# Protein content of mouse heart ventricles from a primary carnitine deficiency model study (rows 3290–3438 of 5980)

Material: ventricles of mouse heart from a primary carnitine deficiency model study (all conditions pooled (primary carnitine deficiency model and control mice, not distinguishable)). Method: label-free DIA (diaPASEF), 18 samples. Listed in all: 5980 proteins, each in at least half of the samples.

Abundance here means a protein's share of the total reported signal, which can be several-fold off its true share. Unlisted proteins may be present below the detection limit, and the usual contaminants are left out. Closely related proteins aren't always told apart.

{"Gene": "Nasp", "Protein id": "Q99MD9", "Name": "Nuclear autoantigenic sperm protein", "Abundance (ppm)": 20}
{"Gene": "Svip", "Protein id": "Q3UZP4", "Name": "Small VCP/p97-interacting protein", "Abundance (ppm)": 20}
{"Gene": "Pgk2", "Protein id": "P09041", "Name": "Phosphoglycerate kinase 2", "Abundance (ppm)": 20}
{"Gene": "Usp7", "Protein id": "Q6A4J8", "Name": "Ubiquitin carboxyl-terminal hydrolase 7", "Abundance (ppm)": 20}
{"Gene": "Csad", "Protein id": "Q9DBE0", "Name": "Cysteine sulfinic acid decarboxylase", "Abundance (ppm)": 20}
{"Gene": "Ccn2", "Protein id": "P29268", "Name": "CCN family member 2", "Abundance (ppm)": 20}
{"Gene": "Dcxr", "Protein id": "Q91X52", "Name": "L-xylulose reductase", "Abundance (ppm)": 20}
{"Gene": "Ubl3", "Protein id": "Q9Z2M6", "Name": "Ubiquitin-like protein 3", "Abundance (ppm)": 20}
{"Gene": "Schip1", "Protein id": "S4R1J0", "Name": "Schwannomin interacting protein 1 isoform d", "Abundance (ppm)": 20}
{"Gene": "Gtf3c4", "Protein id": "Q8BMQ2", "Name": "General transcription factor 3C polypeptide 4", "Abundance (ppm)": 20}
{"Gene": "Wdr48", "Protein id": "Q8BH57", "Name": "WD repeat-containing protein 48", "Abundance (ppm)": 20}
{"Gene": "Fkbp9", "Protein id": "Q9Z247", "Name": "Peptidyl-prolyl cis-trans isomerase FKBP9", "Abundance (ppm)": 20}
{"Gene": "Sec24b", "Protein id": "Q80ZX0", "Name": "Sec24-related gene family, member B (S. cerevisiae)", "Abundance (ppm)": 20}
{"Gene": "Use1", "Protein id": "Q9CQ56", "Name": "Vesicle transport protein USE1", "Abundance (ppm)": 20}
{"Gene": "Colgalt1", "Protein id": "Q8K297", "Name": "Procollagen galactosyltransferase 1", "Abundance (ppm)": 20}
{"Gene": "Ssrp1", "Protein id": "Q08943", "Name": "FACT complex subunit SSRP1", "Abundance (ppm)": 20}
{"Gene": "Supt4h1a/Supt4h1b", "Protein id": "P63271", "Name": "Transcription elongation factor SPT4-A", "Abundance (ppm)": 20}
{"Gene": "Dnajc7", "Protein id": "Q9QYI3", "Name": "DnaJ homolog subfamily C member 7", "Abundance (ppm)": 19}
{"Gene": "Pdia5", "Protein id": "Q921X9", "Name": "Protein disulfide-isomerase A5", "Abundance (ppm)": 19}
{"Gene": "Itfg1", "Protein id": "Q99KW9", "Name": "T-cell immunomodulatory protein", "Abundance (ppm)": 19}
{"Gene": "Ankrd11", "Protein id": "E9Q4F7", "Name": "Ankyrin repeat domain-containing protein 11", "Abundance (ppm)": 19}
{"Gene": "H6pd", "Protein id": "Q8CFX1", "Name": "GDH/6PGL endoplasmic bifunctional protein", "Abundance (ppm)": 19}
{"Gene": "Vps33a", "Protein id": "Q9D2N9", "Name": "Vacuolar protein sorting-associated protein 33A", "Abundance (ppm)": 19}
{"Gene": "Bnip2", "Protein id": "O54940", "Name": "BCL2/adenovirus E1B 19 kDa protein-interacting protein 2", "Abundance (ppm)": 19}
{"Gene": "Bpnt2", "Protein id": "Q80V26", "Name": "Golgi-resident adenosine 3',5'-bisphosphate 3'-phosphatase", "Abundance (ppm)": 19}
{"Gene": "Cd59a", "Protein id": "O55186", "Name": "CD59A glycoprotein", "Abundance (ppm)": 19}
{"Gene": "Dgat2", "Protein id": "Q9DCV3", "Name": "Diacylglycerol O-acyltransferase 2", "Abundance (ppm)": 19}
{"Gene": "Cox15", "Protein id": "Q8BJ03", "Name": "Heme A synthase COX15", "Abundance (ppm)": 19}
{"Gene": "Map6", "Protein id": "Q7TSJ2", "Name": "Microtubule-associated protein 6", "Abundance (ppm)": 19}
{"Gene": "Oma1", "Protein id": "Q9D8H7", "Name": "Metalloendopeptidase OMA1, mitochondrial", "Abundance (ppm)": 19}
{"Gene": "Cnpy3", "Protein id": "Q9DAU1", "Name": "Protein canopy homolog 3", "Abundance (ppm)": 19}
{"Gene": "Sacs", "Protein id": "Q9JLC8", "Name": "Sacsin", "Abundance (ppm)": 19}
{"Gene": "Nt5e", "Protein id": "Q61503", "Name": "5'-nucleotidase", "Abundance (ppm)": 19}
{"Gene": "Abcc8", "Protein id": "B2RUS7", "Name": "ATP-binding cassette, sub-family C (CFTR/MRP), member 8", "Abundance (ppm)": 19}
{"Gene": "Eif3k", "Protein id": "Q9DBZ5", "Name": "Eukaryotic translation initiation factor 3 subunit K", "Abundance (ppm)": 19}
{"Gene": "Gmppa", "Protein id": "Q922H4", "Name": "Mannose-1-phosphate guanylyltransferase regulatory subunit alpha", "Abundance (ppm)": 19}
{"Gene": "Scamp1", "Protein id": "Q8K021", "Name": "Secretory carrier-associated membrane protein 1", "Abundance (ppm)": 19}
{"Gene": "Golga2", "Protein id": "Q921M4", "Name": "Golgin subfamily A member 2", "Abundance (ppm)": 19}
{"Gene": "Gja5", "Protein id": "Q01231", "Name": "Gap junction alpha-5 protein", "Abundance (ppm)": 19}
{"Gene": "Gnpda2", "Protein id": "Q9CRC9", "Name": "Glucosamine-6-phosphate deaminase 2", "Abundance (ppm)": 19}
{"Gene": "Iglc1", "Protein id": "A0A0G2JE99", "Name": "Immunoglobulin lambda constant 1", "Abundance (ppm)": 19}
{"Gene": "Klkb1", "Protein id": "P26262", "Name": "Plasma kallikrein", "Abundance (ppm)": 19}
{"Gene": "Atxn2l", "Protein id": "Q7TQH0", "Name": "Ataxin-2-like protein", "Abundance (ppm)": 19}
{"Gene": "Gnl1", "Protein id": "P36916", "Name": "Guanine nucleotide-binding protein-like 1", "Abundance (ppm)": 19}
{"Gene": "Olfr180", "Protein id": "A0A0U1RNK4", "Name": "Olfactory receptor", "Abundance (ppm)": 19}
{"Gene": "Mob1b/Mob1a", "Protein id": "Q8BPB0", "Name": "MOB kinase activator 1B", "Abundance (ppm)": 19}
{"Gene": "Slc25a16", "Protein id": "Q8C0K5", "Name": "Solute carrier family 25 member 16", "Abundance (ppm)": 19}
{"Gene": "Cdkn1b", "Protein id": "P46414", "Name": "Cyclin-dependent kinase inhibitor 1B", "Abundance (ppm)": 19}
{"Gene": "Pcm1", "Protein id": "Q9R0L6", "Name": "Pericentriolar material 1 protein", "Abundance (ppm)": 19}
{"Gene": "Capn7", "Protein id": "Q9R1S8", "Name": "Calpain-7", "Abundance (ppm)": 19}
{"Gene": "G6pdx", "Protein id": "Q00612", "Name": "Glucose-6-phosphate 1-dehydrogenase X", "Abundance (ppm)": 19}
{"Gene": "Mrpl32", "Protein id": "Q9DCI9", "Name": "Large ribosomal subunit protein bL32m", "Abundance (ppm)": 19}
{"Gene": "Akt2", "Protein id": "Q60823", "Name": "RAC-beta serine/threonine-protein kinase", "Abundance (ppm)": 19}
{"Gene": "Plcb3", "Protein id": "P51432", "Name": "1-phosphatidylinositol 4,5-bisphosphate phosphodiesterase beta-3", "Abundance (ppm)": 19}
{"Gene": "Pdxdc1", "Protein id": "Q99K01", "Name": "Pyridoxal-dependent decarboxylase domain-containing protein 1", "Abundance (ppm)": 19}
{"Gene": "Alas1", "Protein id": "Q8VC19", "Name": "5-aminolevulinate synthase, non-specific, mitochondrial", "Abundance (ppm)": 19}
{"Gene": "Jam3", "Protein id": "Q9D8B7", "Name": "Junctional adhesion molecule C", "Abundance (ppm)": 19}
{"Gene": "Fkbp10", "Protein id": "Q61576", "Name": "Peptidyl-prolyl cis-trans isomerase FKBP10", "Abundance (ppm)": 19}
{"Gene": "Cilp", "Protein id": "Q66K08", "Name": "Cartilage intermediate layer protein 1", "Abundance (ppm)": 19}
{"Gene": "Aqr", "Protein id": "Q8CFQ3", "Name": "RNA helicase aquarius", "Abundance (ppm)": 19}
{"Gene": "Mical3", "Protein id": "Q8CJ19", "Name": "[F-actin]-monooxygenase MICAL3", "Abundance (ppm)": 19}
{"Gene": "Rcn3", "Protein id": "Q8BH97", "Name": "Reticulocalbin-3", "Abundance (ppm)": 19}
{"Gene": "Mbl1", "Protein id": "P39039", "Name": "Mannose-binding protein A", "Abundance (ppm)": 19}
{"Gene": "Lima1", "Protein id": "Q9ERG0", "Name": "LIM domain and actin-binding protein 1", "Abundance (ppm)": 19}
{"Gene": "Nup54", "Protein id": "Q8BTS4", "Name": "Nuclear pore complex protein Nup54", "Abundance (ppm)": 19}
{"Gene": "Naglu", "Protein id": "O88325", "Name": "Alpha-N-acetylglucosaminidase", "Abundance (ppm)": 19}
{"Gene": "Acat2", "Protein id": "Q8CAY6", "Name": "Acetyl-CoA acetyltransferase, cytosolic", "Abundance (ppm)": 19}
{"Gene": "Rcn2", "Protein id": "Q8BP92", "Name": "Reticulocalbin-2", "Abundance (ppm)": 19}
{"Gene": "Aaas", "Protein id": "P58742", "Name": "Aladin", "Abundance (ppm)": 19}
{"Gene": "Stx16", "Protein id": "Q8BVI5", "Name": "Syntaxin-16", "Abundance (ppm)": 19}
{"Gene": "Grb14", "Protein id": "Q9JLM9", "Name": "Growth factor receptor-bound protein 14", "Abundance (ppm)": 19}
{"Gene": "Ube2f", "Protein id": "Q9CY34", "Name": "NEDD8-conjugating enzyme UBE2F", "Abundance (ppm)": 19}
{"Gene": "Thap4", "Protein id": "Q6P3Z3", "Name": "Peroxynitrite isomerase THAP4", "Abundance (ppm)": 19}
{"Gene": "Top3b", "Protein id": "Q9Z321", "Name": "DNA topoisomerase 3-beta-1", "Abundance (ppm)": 19}
{"Gene": "Trit1", "Protein id": "Q80UN9", "Name": "tRNA dimethylallyltransferase", "Abundance (ppm)": 19}
{"Gene": "Slain2", "Protein id": "Q8CI08", "Name": "SLAIN motif-containing protein 2", "Abundance (ppm)": 19}
{"Gene": "Egfr", "Protein id": "Q01279", "Name": "Epidermal growth factor receptor", "Abundance (ppm)": 19}
{"Gene": "Carhsp1", "Protein id": "Q9CR86", "Name": "Calcium-regulated heat stable protein 1", "Abundance (ppm)": 19}
{"Gene": "Pde12", "Protein id": "Q3TIU4", "Name": "2',5'-phosphodiesterase 12", "Abundance (ppm)": 19}
{"Gene": "Ilvbl", "Protein id": "Q8BU33", "Name": "2-hydroxyacyl-CoA lyase 2", "Abundance (ppm)": 19}
{"Gene": "Nav2", "Protein id": "V9GXT3", "Name": "Neuron navigator 2", "Abundance (ppm)": 19}
{"Gene": "Creld1", "Protein id": "Q91XD7", "Name": "Protein disulfide isomerase Creld1", "Abundance (ppm)": 19}
{"Gene": "Ostf1", "Protein id": "Q62422", "Name": "Osteoclast-stimulating factor 1", "Abundance (ppm)": 19}
{"Gene": "Tbc1d24", "Protein id": "Q3UUG6", "Name": "TBC1 domain family member 24", "Abundance (ppm)": 19}
{"Gene": "Rpa3", "Protein id": "Q9CQ71", "Name": "Replication protein A 14 kDa subunit", "Abundance (ppm)": 19}
{"Gene": "Nubp1", "Protein id": "Q9R060", "Name": "Cytosolic Fe-S cluster assembly factor NUBP1", "Abundance (ppm)": 19}
{"Gene": "Cbr3", "Protein id": "Q8K354", "Name": "Carbonyl reductase [NADPH] 3", "Abundance (ppm)": 19}
{"Gene": "Hspa12a", "Protein id": "Q8K0U4", "Name": "Heat shock 70 kDa protein 12A", "Abundance (ppm)": 19}
{"Gene": "Thumpd1", "Protein id": "Q99J36", "Name": "THUMP domain-containing protein 1", "Abundance (ppm)": 19}
{"Gene": "Snx18", "Protein id": "Q91ZR2", "Name": "Sorting nexin-18", "Abundance (ppm)": 19}
{"Gene": "Sqstm1", "Protein id": "Q64337", "Name": "Sequestosome-1", "Abundance (ppm)": 19}
{"Gene": "Chkb", "Protein id": "O55229", "Name": "Choline/ethanolamine kinase", "Abundance (ppm)": 19}
{"Gene": "Ighv7-3", "Protein id": "A0A075B5R2", "Name": "Immunoglobulin heavy variable 7-3", "Abundance (ppm)": 19}
{"Gene": "Rpia", "Protein id": "P47968", "Name": "Ribose-5-phosphate isomerase", "Abundance (ppm)": 19}
{"Gene": "Isoc2b", "Protein id": "Q9DCC7", "Name": "Isochorismatase domain-containing protein 2B", "Abundance (ppm)": 19}
{"Gene": "Gmds", "Protein id": "Q8K0C9", "Name": "GDP-mannose 4,6 dehydratase", "Abundance (ppm)": 19}
{"Gene": "Arhgef10l", "Protein id": "A2AWP8", "Name": "Rho guanine nucleotide exchange factor 10-like protein", "Abundance (ppm)": 19}
{"Gene": "Slc44a1", "Protein id": "Q6X893", "Name": "Choline transporter-like protein 1", "Abundance (ppm)": 19}
{"Gene": "Epn2", "Protein id": "Q8CHU3", "Name": "Epsin-2", "Abundance (ppm)": 18}
{"Gene": "Brox", "Protein id": "Q8K2Q7", "Name": "BRO1 domain-containing protein BROX", "Abundance (ppm)": 18}
{"Gene": "Nipbl", "Protein id": "Q6KCD5", "Name": "Nipped-B-like protein", "Abundance (ppm)": 18}
{"Gene": "Rabgap1", "Protein id": "A2AWA9", "Name": "Rab GTPase-activating protein 1", "Abundance (ppm)": 18}
{"Gene": "Rwdd1", "Protein id": "Q9CQK7", "Name": "RWD domain-containing protein 1", "Abundance (ppm)": 18}
{"Gene": "Snw1", "Protein id": "Q9CSN1", "Name": "SNW domain-containing protein 1", "Abundance (ppm)": 18}
{"Gene": "Pald1", "Protein id": "P70261", "Name": "Paladin", "Abundance (ppm)": 18}
{"Gene": "Dr1", "Protein id": "Q91WV0", "Name": "Protein Dr1", "Abundance (ppm)": 18}
{"Gene": "Vps37c", "Protein id": "Q8R105", "Name": "Vacuolar protein sorting-associated protein 37C", "Abundance (ppm)": 18}
{"Gene": "Srpk2", "Protein id": "O54781", "Name": "SRSF protein kinase 2", "Abundance (ppm)": 18}
{"Gene": "Lonp2", "Protein id": "Q9DBN5", "Name": "Lon protease homolog 2, peroxisomal", "Abundance (ppm)": 18}
{"Gene": "Wdr26", "Protein id": "Q8C6G8", "Name": "WD repeat-containing protein 26", "Abundance (ppm)": 18}
{"Gene": "Fam210b", "Protein id": "Q9D8B6", "Name": "Protein FAM210B, mitochondrial", "Abundance (ppm)": 18}
{"Gene": "Rilpl1", "Protein id": "Q9JJC6", "Name": "RILP-like protein 1", "Abundance (ppm)": 18}
{"Gene": "Fbln2", "Protein id": "P37889", "Name": "Fibulin-2", "Abundance (ppm)": 18}
{"Gene": "Jam2", "Protein id": "Q9JI59", "Name": "Junctional adhesion molecule B", "Abundance (ppm)": 18}
{"Gene": "Osgep", "Protein id": "Q8BWU5", "Name": "tRNA N6-adenosine threonylcarbamoyltransferase", "Abundance (ppm)": 18}
{"Gene": "Ahsa2", "Protein id": "Q8N9S3", "Name": "Activator of 90 kDa heat shock protein ATPase homolog 2", "Abundance (ppm)": 18}
{"Gene": "Ptpn23", "Protein id": "Q6PB44", "Name": "Tyrosine-protein phosphatase non-receptor type 23", "Abundance (ppm)": 18}
{"Gene": "Lman2l", "Protein id": "P59481", "Name": "VIP36-like protein", "Abundance (ppm)": 18}
{"Gene": "Cetn2", "Protein id": "Q9R1K9", "Name": "Centrin-2", "Abundance (ppm)": 18}
{"Gene": "Mocs1", "Protein id": "Q5RKZ7", "Name": "Molybdenum cofactor biosynthesis protein 1", "Abundance (ppm)": 18}
{"Gene": "Mfap4", "Protein id": "Q9D1H9", "Name": "Microfibril-associated glycoprotein 4", "Abundance (ppm)": 18}
{"Gene": "Spon1", "Protein id": "Q8VCC9", "Name": "Spondin-1", "Abundance (ppm)": 18}
{"Gene": "Josd2", "Protein id": "Q9CR30", "Name": "Josephin-2", "Abundance (ppm)": 18}
{"Gene": "Syngr3", "Protein id": "Q8R191", "Name": "Synaptogyrin-3", "Abundance (ppm)": 18}
{"Gene": "Mrpl57", "Protein id": "Q9CQF8", "Name": "Large ribosomal subunit protein mL63", "Abundance (ppm)": 18}
{"Gene": "Sec24d", "Protein id": "Q6NXL1", "Name": "Sec24-related gene family, member D (S. cerevisiae)", "Abundance (ppm)": 18}
{"Gene": "Alg10b", "Protein id": "Q3UGP8", "Name": "Dol-P-Glc:Glc(2)Man(9)GlcNAc(2)-PP-Dol alpha-1,2-glucosyltransferase", "Abundance (ppm)": 18}
{"Gene": "Pigk", "Protein id": "Q9CXY9", "Name": "GPI-anchor transamidase", "Abundance (ppm)": 18}
{"Gene": "Ipo9", "Protein id": "Q91YE6", "Name": "Importin-9", "Abundance (ppm)": 18}
{"Gene": "Arhgef2", "Protein id": "Q60875", "Name": "Rho guanine nucleotide exchange factor 2", "Abundance (ppm)": 18}
{"Gene": "Gclc", "Protein id": "P97494", "Name": "Glutamate--cysteine ligase catalytic subunit", "Abundance (ppm)": 18}
{"Gene": "Gopc", "Protein id": "Q8BH60", "Name": "Golgi-associated PDZ and coiled-coil motif-containing protein", "Abundance (ppm)": 18}
{"Gene": "Col14a1", "Protein id": "Q80X19", "Name": "Collagen alpha-1(XIV) chain", "Abundance (ppm)": 18}
{"Gene": "Abcc1", "Protein id": "O35379", "Name": "Multidrug resistance-associated protein 1", "Abundance (ppm)": 18}
{"Gene": "Cmtr1", "Protein id": "Q9DBC3", "Name": "Cap-specific mRNA (nucleoside-2'-O-)-methyltransferase 1", "Abundance (ppm)": 18}
{"Gene": "Fgl2", "Protein id": "P12804", "Name": "Fibroleukin", "Abundance (ppm)": 18}
{"Gene": "Mmgt1", "Protein id": "Q8K273", "Name": "ER membrane protein complex subunit 5", "Abundance (ppm)": 18}
{"Gene": "Pnn", "Protein id": "O35691", "Name": "Pinin", "Abundance (ppm)": 18}
{"Gene": "Nipsnap1", "Protein id": "O55125", "Name": "Protein NipSnap homolog 1", "Abundance (ppm)": 18}
{"Gene": "Arhgef12", "Protein id": "Q8R4H2", "Name": "Rho guanine nucleotide exchange factor 12", "Abundance (ppm)": 18}
{"Gene": "Ppic", "Protein id": "P30412", "Name": "Peptidyl-prolyl cis-trans isomerase C", "Abundance (ppm)": 18}
{"Gene": "Cdc34", "Protein id": "Q8CFI2", "Name": "Ubiquitin-conjugating enzyme E2 R1", "Abundance (ppm)": 18}
{"Gene": "Swap70", "Protein id": "Q6A028", "Name": "Switch-associated protein 70", "Abundance (ppm)": 18}
{"Gene": "Hsbp1", "Protein id": "Q9CQZ1", "Name": "Heat shock factor-binding protein 1", "Abundance (ppm)": 18}
{"Gene": "Pcif1", "Protein id": "P59114", "Name": "mRNA (2'-O-methyladenosine-N(6)-)-methyltransferase", "Abundance (ppm)": 18}
{"Gene": "Lxn", "Protein id": "P70202", "Name": "Latexin", "Abundance (ppm)": 18}
{"Gene": "Cuedc2", "Protein id": "Q9CXX9", "Name": "CUE domain-containing protein 2", "Abundance (ppm)": 18}
{"Gene": "Tubg1", "Protein id": "P83887", "Name": "Tubulin gamma-1 chain", "Abundance (ppm)": 18}
{"Gene": "Ctnnbip1", "Protein id": "Q9JJN6", "Name": "Beta-catenin-interacting protein 1", "Abundance (ppm)": 18}